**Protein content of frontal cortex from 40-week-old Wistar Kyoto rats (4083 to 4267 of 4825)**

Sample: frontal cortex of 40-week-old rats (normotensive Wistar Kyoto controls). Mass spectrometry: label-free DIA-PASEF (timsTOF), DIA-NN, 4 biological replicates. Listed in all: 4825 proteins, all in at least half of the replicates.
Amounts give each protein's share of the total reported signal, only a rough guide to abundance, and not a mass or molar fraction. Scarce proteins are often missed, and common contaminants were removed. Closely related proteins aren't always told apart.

  Snx17, Sorting nexin-17 [Q6AYS6]: 20 ppm
  Lman2l, Isoform of A0A8I6G604, Lectin, mannose-binding 2-like [A0A8I6A4A4]: 20 ppm
  Naprt, Nicotinate phosphoribosyltransferase [Q6XQN1]: 20 ppm
  Mrpl9, Large ribosomal subunit protein bL9m [Q641X9]: 20 ppm
  Aif1, Allograft inflammatory factor 1 [P55009]: 19 ppm
  Eif4a3, Eukaryotic initiation factor 4A-III [Q3B8Q2]: 19 ppm
  Serpinc1, Isoform of Q5M7T5, Antithrombin-III [F7EY53]: 19 ppm, found in 3 of 4
  Ythdf1, Isoform of F7F2Q6, YTH domain-containing family protein [A0A8I6AL56]: 19 ppm
  Hecw1, Isoform of A0A8I5ZQP0, HECT-type E3 ubiquitin transferase [A0A0G2K6U6]: 19 ppm, found in 2 of 4
  Qrsl1, Glutamyl-tRNA(Gln) amidotransferase subunit A, mitochondrial [Q5FWT5]: 19 ppm
  Amfr, Autocrine motility factor receptor [A0A0G2K437]: 19 ppm
  Gspt2, G1 to S phase transition 2 [A0A096MJE3]: 19 ppm
  Cd163, CD163 molecule [A0A0G2JVY2]: 19 ppm
  Urgcp, Isoform of A0A096MJ37, Upregulator of cell proliferation [A0A8I6AE57]: 19 ppm
  Cdh11, Cadherin 11 [F1MAH6]: 19 ppm, found in 3 of 4
  Gtpbp3, 5-taurinomethyluridine-[tRNA] synthase subunit GTPB3, mitochondrial [Q5PQQ1]: 19 ppm
  Amacr, Alpha-methylacyl-CoA racemase [P70473]: 19 ppm
  Tbl2, Transducin (beta)-like 2 [M0RCS2]: 19 ppm
  Grk5, G protein-coupled receptor kinase 5 [Q62833]: 19 ppm
  Mbd3, Isoform of F7EY92, Methyl-CpG binding domain protein 3 [A0A8I6ANN7]: 19 ppm
  Tra2a, Isoform of A0A8J8Y9E0, Transformer 2 alpha homolog [A0A8I5ZXL0]: 19 ppm
  Myorg, Myogenesis regulating glycosidase [D4AE63]: 19 ppm
  Lmbrd2, LMBR1 domain containing 2 [D3ZUP8]: 19 ppm
  Hopx, Homeodomain-only protein [Q78ZR5]: 19 ppm
  Sgpl1, Sphingosine-1-phosphate lyase 1 [Q8CHN6]: 19 ppm
  Mob2, Isoform of D3ZLX3, MOB kinase activator 2 [A0A8I6ABE4]: 19 ppm
  Ctsh, Pro-cathepsin H [P00786]: 19 ppm, found in 3 of 4
  Dock7, Dedicator of cytokinesis 7 [A0A0G2K3H2]: 19 ppm
  Alpl, Alkaline phosphatase, tissue-nonspecific isozyme [P08289]: 19 ppm
  Gnpda1, Glucosamine-6-phosphate isomerase [A0A8I6AB87]: 19 ppm
  Sidt1, SID1 transmembrane family member 1 [Q6Q3F5]: 19 ppm
  Mcam, Cell surface glycoprotein MUC18 [Q9EPF2]: 19 ppm
  Itfg1, T-cell immunomodulatory protein [Q8R4E1]: 19 ppm
  Apbb1, Amyloid beta precursor protein binding family B member 1 [P46933]: 19 ppm
  Top1, DNA topoisomerase 1 [Q9WUL0]: 19 ppm
  Unc45a, Protein unc-45 homolog A [Q32PZ3]: 19 ppm, found in 3 of 4
  Tnfaip8, Isoform of A0A0G2K2P3, TNF alpha induced protein 8 [D4A9G3]: 19 ppm
  Dgke, Diacylglycerol kinase [A0A096UWG9]: 19 ppm
  Rpa1, Isoform of Q7TP21, Replication protein A subunit [A0A0G2KAT3]: 19 ppm
  Mta3, Isoform of A0A8I5ZYK6, Metastasis associated 1 family, member 3 [A0A0G2JTK6]: 19 ppm
  Podxl, Podocalyxin [Q9WTQ2]: 19 ppm
  Palmd, Palmdelphin [Q4KM62]: 19 ppm
  Map3k5, Isoform of A0A8I6AEL0, mitogen-activated protein kinase kinase kinase [A0A8I6A280]: 19 ppm
  Ptprf, Receptor-type tyrosine-protein phosphatase F [Q64604]: 19 ppm
  Glyr1, Cytokine-like nuclear factor N-PAC [Q5RKH0]: 19 ppm
  Pla2g15, Lysosomal phospholipase A and acyltransferase [Q675A5]: 19 ppm
  Tmeff2, Transmembrane protein with EGF-like and two follistatin-like domains 2 [A0A8I6A5U1]: 19 ppm
  Atg4b, Cysteine protease ATG4B [A0A0G2QC33]: 19 ppm
  Q642A4, UPF0598 protein C8orf82 homolog: 19 ppm
  Dnajb14, DnaJ heat shock protein family (Hsp40) member B14 [A0A0G2JTM9]: 19 ppm
  Ggt1, Glutathione hydrolase 1 proenzyme [P07314]: 19 ppm, found in 3 of 4
  Lrba, Isoform of A0A0G2JYR4, LPS responsive beige-like anchor protein [A0A0G2JYI0]: 19 ppm
  Nsun2, Isoform of D4A3S8, tRNA (cytosine(34)-C(5))-methyltransferase [A0A0G2JUK0]: 19 ppm
  Dhrsx, Dehydrogenase/reductase X-linked [A0A8J8YGQ6]: 19 ppm
  Rufy1, RUN and FYVE domain containing 1 [F1LR42]: 19 ppm
  Oxsr1, Serine/threonine-protein kinase OSR1 [A0A8I5ZNK2]: 19 ppm
  Sephs1, selenide, water dikinase [D3ZFY0]: 19 ppm
  Ttgn1, Trans-Golgi network integral membrane protein TGN38 [P19814]: 19 ppm
  Snx9, Isoform of A0A8I6GJY7, Sorting nexin [A0A8I6A3C7]: 19 ppm
  Coro6, Coronin-6 [Q920J3]: 19 ppm
  Tkfc, Triokinase/FMN cyclase [Q4KLZ6]: 19 ppm
  Armcx3, Armadillo repeat-containing X-linked protein 3 [Q5XID7]: 18 ppm
  Gab2, GRB2-associated-binding protein 2 [Q9EQH1]: 18 ppm
  Tes, Testin [Q2LAP6]: 18 ppm
  Naa25, N-alpha-acetyltransferase 25, NatB auxiliary subunit [Q6QI44]: 18 ppm
  Map4k2, Mitogen-activated protein kinase kinase kinase kinase 2 [D3ZXB1]: 18 ppm
  Lamtor2, Late endosomal/lysosomal adaptor, MAPK and MTOR activator 2 [A0A1B0GWT7]: 18 ppm
  Tub, Tubby protein homolog [O88808]: 18 ppm
  Plg, Plasminogen [Q01177]: 18 ppm
  Gm2a, GM2 ganglioside activator [A0A8I6A5G9]: 18 ppm
  Tbc1d22b, TBC1 domain family, member 22B [A6JJV3]: 18 ppm
  Aldh16a1, Aldehyde dehydrogenase family 16 member A1 [Q3T1L0]: 18 ppm
  Ptprk, Receptor-type tyrosine-protein phosphatase kappa [A0A8J8XMU1]: 18 ppm
  Ubtf, Nucleolar transcription factor 1 [P25977]: 18 ppm
  Sec63, SEC63 homolog, protein translocation regulator [A0A8I5ZYJ9]: 18 ppm
  Plxna3, Plexin-A3 [D3ZPX4]: 18 ppm
  Srsf4, Serine and arginine rich splicing factor 4 [G3V798]: 18 ppm
  Edf1, Endothelial differentiation-related factor 1 [P69736]: 18 ppm
  Cables1, Cdk5 and Abl enzyme substrate 1 [A0A8I6AIM6]: 18 ppm
  Itgam, Isoform of Q9QYE7, Integrin subunit alpha M [A0A0G2K4L8]: 18 ppm
  Rpl34, Large ribosomal subunit protein eL34 [P11250]: 18 ppm
  Lrrc4c, Leucine rich repeat containing 4C [D3ZXT1]: 18 ppm
  Scly, Selenocysteine lyase [Q68FT9]: 18 ppm
  Lactb, Lactamase, beta [D3ZFJ6]: 18 ppm
  Dennd11, DENN domain-containing protein 11 [Q0PGW2]: 18 ppm
  Wdr11, WD repeat domain 11 [D3Z9L5]: 18 ppm
  Mcf2l, Guanine nucleotide exchange factor DBS [Q63406]: 18 ppm
  Cpeb4, Cytoplasmic polyadenylation element binding protein 4 [A0A0G2K3Y6]: 18 ppm
  Clybl, Citramalyl-CoA lyase, mitochondrial [Q5I0K3]: 18 ppm
  Prpf31, U4/U6 small nuclear ribonucleoprotein Prp31 [A0A8I6GLQ3]: 18 ppm
  Smim26, Small integral membrane protein 26 [D4ABV0]: 18 ppm, found in 3 of 4
  Vmp1, Vacuole membrane protein 1 [Q91ZQ0]: 18 ppm
  Crbn, Protein cereblon [Q56AP7]: 18 ppm
  Ildr2, Isoform of D3ZGJ1, Immunoglobulin-like domain containing receptor 2 [A0A8I5ZWU5]: 18 ppm
  Lrrtm3, Leucine-rich repeat transmembrane neuronal protein 3 [D3ZAL8]: 18 ppm
  Pik3cb, Phosphatidylinositol 4,5-bisphosphate 3-kinase catalytic subunit beta isoform [Q9Z1L0]: 18 ppm, found in 3 of 4
  Pou3f1, POU domain, class 3, transcription factor 1 [P20267]: 18 ppm
  Ankrd13a, Ankyrin repeat domain 13a [A0A8I5ZL63]: 18 ppm
  Astn2, Isoform of A0A096MK06, Astrotactin 2 [A0A0G2JYU3]: 18 ppm
  Abca8a, ATP-binding cassette, subfamily A (ABC1), member 8a [D3ZCF8]: 18 ppm
  Nup54, Nuclear pore complex protein Nup54 [P70582]: 18 ppm
  Pwp1, PWP1 homolog, endonuclein [D4A1H8]: 18 ppm
  Peak1, Isoform of D4A563, Pseudopodium-enriched atypical kinase 1 [A0A8I6AA85]: 18 ppm
  Cpne8, Copine 8 [B5DEX3]: 18 ppm
  Snx10, Isoform of F7FI04, Sorting nexin 10 [A0A8I6APC8]: 18 ppm
  Spcs1, Signal peptidase complex subunit 1 [D3ZFK5]: 18 ppm
  Sqstm1, Sequestosome-1 [O08623]: 18 ppm
  Lamp1, Lysosome-associated membrane glycoprotein 1 [P14562]: 18 ppm
  Fntb, Protein farnesyltransferase subunit beta [Q02293]: 18 ppm
  Sdhd, Succinate dehydrogenase [ubiquinone] cytochrome b small subunit, mitochondrial [Q6PCT8]: 18 ppm, found in 3 of 4
  Hbs1l, HBS1-like protein [Q6AXM7]: 18 ppm
  Plcb4, 1-phosphatidylinositol 4,5-bisphosphate phosphodiesterase beta-4 [Q9QW07]: 18 ppm
  Peg3, Paternally expressed 3 [A0A8I5Y6D0]: 17 ppm
  Pycr2, Pyrroline-5-carboxylate reductase 2 [Q6AY23]: 17 ppm
  Clcc1, Chloride channel CLIC-like protein 1 [Q9WU61]: 17 ppm
  Ctdp1, protein-serine/threonine phosphatase [A0A0G2K0J7]: 17 ppm
  Rps6ka5, Ribosomal protein S6 kinase [A0A8I6A7D1]: 17 ppm
  Faf1, FAS-associated factor 1 [Q924K2]: 17 ppm
  Pcyt1b, Choline-phosphate cytidylyltransferase B [Q9QZC4]: 17 ppm
  Nanp, N-acylneuraminate-9-phosphatase [Q5M969]: 17 ppm
  Pcdh8, Protocadherin-8 [D3ZE55]: 17 ppm
  Adck5, AarF domain containing kinase 5 [G3V9I7]: 17 ppm
  B3glct, Beta 3-glucosyltransferase [A0A0G2JUT7]: 17 ppm
  Lingo2, Leucine rich repeat and Ig domain containing 2 [M0R752]: 17 ppm
  Brd2, Bromodomain-containing protein 2 [Q6MGA9]: 17 ppm
  Gna12, Guanine nucleotide-binding protein subunit alpha-12 [Q63210]: 17 ppm
  Jakmip2, Janus kinase and microtubule interacting protein 2 [A0A0G2JT21]: 17 ppm
  Anapc1, Anaphase promoting complex subunit 1 [A0A8I6A4J8]: 17 ppm
  Tmem178b, Transmembrane protein 178B [A0A8I6A4J4]: 17 ppm
  Tns3, Isoform of A0A8I6A502, Tensin 3 [A0A8I5ZST1]: 17 ppm
  Nt5e, 5'-nucleotidase [P21588]: 17 ppm
  Syt13, Synaptotagmin-13 [Q925B5]: 17 ppm
  Prrc2b, Proline-rich coiled-coil 2B [D3ZZ51]: 17 ppm
  Atl3, Atlastin-3 [Q0ZHH6]: 17 ppm
  Tbc1d1, Isoform of A0A8I5ZMX5, TBC1 domain family member 1 [A0A8I5ZMX5]: 17 ppm
  Fmnl1, Formin-like 1 [A0A0G2JYU6]: 17 ppm
  Snrpel1, Isoform of A0A8I6GKG1, Small nuclear ribonucleoprotein E [D3ZSP1]: 17 ppm
  Rps6ka4, Ribosomal protein S6 kinase [D3ZSB7]: 17 ppm
  Arpp21, Isoform of A0A0G2JVX9, Arpp-21 protein [A6I3K4]: 17 ppm
  Phka1, Phosphorylase b kinase regulatory subunit alpha, skeletal muscle isoform [Q64649]: 17 ppm
  Srpra, SRP receptor subunit alpha [F7F875]: 17 ppm, found in 3 of 4
  Nrap, Isoform of D4A4K6, Nebulin-related anchoring protein [A0A8I6A7A7]: 17 ppm
  Dennd5b, DENN domain containing 5B [A0A8I5ZYN4]: 17 ppm
  Rbm25, RNA binding motif protein 25-like 1 [A0A8I5ZWC8]: 17 ppm
  Idi1, Isopentenyl-diphosphate Delta-isomerase 1 [O35760]: 17 ppm
  Pcyox1l, Isoform of B5DEI0, Prenylcysteine oxidase 1 like [B5DEI0]: 17 ppm
  Poldip3, DNA polymerase delta interacting protein 3 [A0A0G2JXM5]: 17 ppm
  Islr2, Immunoglobulin superfamily containing leucine-rich repeat 2 [M0R4G0]: 17 ppm
  Nsmf, NMDA receptor synaptonuclear signaling and neuronal migration factor [Q9EPI6]: 17 ppm
  Atg12, Ubiquitin-like protein ATG12 [Q2TBJ5]: 17 ppm
  Rab13, Ras-related protein Rab-13 [P35286]: 17 ppm
  Gpt2, Isoform of A0A8I6ARL0, alanine transaminase [A0A0G2JV84]: 17 ppm
  Mrpl1, Isoform of A0A0G2JUV4, Large ribosomal subunit protein uL1m [D3ZFE9]: 17 ppm
  Lrfn4, Leucine-rich repeat and fibronectin type-III domain-containing protein 4 [D4ABX8]: 17 ppm
  Daam2, Dishevelled associated activator of morphogenesis 2 [A0A0G2K988]: 17 ppm
  Kdm1a, Lysine-specific histone demethylase [A0A0G2K736]: 17 ppm
  Crabp1, Cellular retinoic acid-binding protein 1 [P62966]: 17 ppm
  Wdr5, WD repeat-containing protein 5 [Q498M4]: 17 ppm
  Rab9a, Ras-related protein Rab-9A [Q99P75]: 17 ppm
  Gjc3, Gap junction protein [F1LPT0]: 17 ppm
  Fmnl2, Isoform of A0A8I6AKV5, Formin-like 2 [A0A0G2K132]: 17 ppm
  Hsd17b11, Estradiol 17-beta-dehydrogenase 11 [Q6AYS8]: 17 ppm, found in 3 of 4
  Gabra4, Gamma-aminobutyric acid receptor subunit alpha-4 [P28471]: 17 ppm
  Tia1, Isoform of A0A8I6AKZ8, TIA1 cytotoxic granule-associated RNA binding protein [A0A0G2K1I8]: 17 ppm
  Cpd, Carboxypeptidase D [Q9JHW1]: 17 ppm
  Ubr3, E3 ubiquitin-protein ligase [D4A7F0]: 17 ppm
  Eif2a, Isoform of D3ZUV3, Eukaryotic translation initiation factor 2A [A0A8I6GH40]: 16 ppm
  Hikeshi, Protein Hikeshi [Q5M808]: 16 ppm
  Elapor2, Endosome-lysosome associated apoptosis and autophagy regulator family member 2 [A0A8I6AGD6]: 16 ppm, found in 2 of 4
  Elmo1, Engulfment and cell motility 1 [D3ZY46]: 16 ppm
  Pja2, E3 ubiquitin-protein ligase Praja-2 [Q63364]: 16 ppm
  Usp25, Isoform of A0A8I5ZPF8, ubiquitinyl hydrolase 1 [A0A0G2JZL5]: 16 ppm
  Ace, Angiotensin-converting enzyme [P47820]: 16 ppm
  Timp2, Metalloproteinase inhibitor 2 [P30121]: 16 ppm
  Ns5atp4, Isoform of Q5XII8, LOC361985 protein [Q4KMA3]: 16 ppm
  Vwa5a, von Willebrand factor A domain-containing protein 5A [Q75WE7]: 16 ppm
  Kcnc3, Voltage-gated potassium channel KCNC3 [Q01956]: 16 ppm
  Xrcc6, Isoform of E9PT85, X-ray repair cross complementing 6 [A0A8I5ZXI9]: 16 ppm
  Tmem63b, Isoform of A0A8I6GGL9, Transmembrane protein 63B [A0A8I5ZKC7]: 16 ppm
  Golga7, Golgin subfamily A member 7 [Q6AYQ1]: 16 ppm
  Fbxo42, F-box protein 42 [D4AE47]: 16 ppm
  Sf3a3, Splicing factor 3a, subunit 3 [Q4KLI7]: 16 ppm
  Elavl3, Isoform of A0A8I6ATM0, ELAV-like protein [A0A8I6ATM0]: 16 ppm, found in 3 of 4
  Gsg1l, Germ cell-specific gene 1-like protein [D3ZK93]: 16 ppm
  Kif21b, Kinesin-like protein KIF21B [F1M5N7]: 16 ppm